== Metabolites identified in pooled tissues of radish (Raphanus sativus) by LC-MS/MS ==

Tissues from radish, a root crop in the cabbage and mustard family (Brassicaceae), were combined and their small molecules profiled by liquid chromatography with tandem mass spectrometry. Compounds were named by matching their fragment spectra against reference libraries, with redundant spectra removed. Brassicaceae are known for sinapic acid esters and sulfur-containing glucosinolates, alongside the amino acids, nucleosides and vitamins common to all plants.

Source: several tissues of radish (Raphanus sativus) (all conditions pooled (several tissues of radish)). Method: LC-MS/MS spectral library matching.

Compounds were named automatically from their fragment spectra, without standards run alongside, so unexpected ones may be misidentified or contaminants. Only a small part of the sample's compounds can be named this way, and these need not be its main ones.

4-Oxododecanedioic acid; 5'-Methylthioadenosine; Adenine; Aspartic acid; Azelaic acid; Choline; Citric acid; Dehydroascorbic acid; Feruloyl malate; FMN; Glutamic acid; Guanine; Guanosine; Indole-3-carboxylic acid; Jasmonic acid; N-Acetylphenylalanine; N-Acetyltryptophan; N-Formylkynurenine; N6-Succinyladenosine; N6-Threonylcarbamoyladenosine; Nicotinamide riboside; Pantothenic acid; Phenylalanine; Phenylethanolamine.
Phosphocholine; Riboflavin; Sebacic acid; Sinapic acid; Sinapoyl malate; Tryptophan; Tyrosine.

Sinapoyl malate, feruloyl malate and free sinapic acid are hydroxycinnamate compounds typical of the Brassicaceae, where sinapoyl malate serves as a UV-screening pigment in leaves. Jasmonic acid, a defence hormone, and azelaic acid, a signal linked to systemic resistance, were also matched. This short list by spectral matching misses many major metabolites.